Chlorocebus sabaeus ADCK1 – AarF domain containing kinase 1

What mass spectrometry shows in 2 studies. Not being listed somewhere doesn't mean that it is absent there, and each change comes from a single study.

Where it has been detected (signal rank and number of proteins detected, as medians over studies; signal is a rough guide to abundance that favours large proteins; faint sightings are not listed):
- Vero E6 cells: rank 2700 of 4000 (1 study)
- Vero E6 cells (Chlorocebus sabaeus with Severe acute respiratory syndrome coronavirus 2): rank 3000 of 4300 (1 study)
- COS-7 cells: rank 5500 of 7900 (1 study)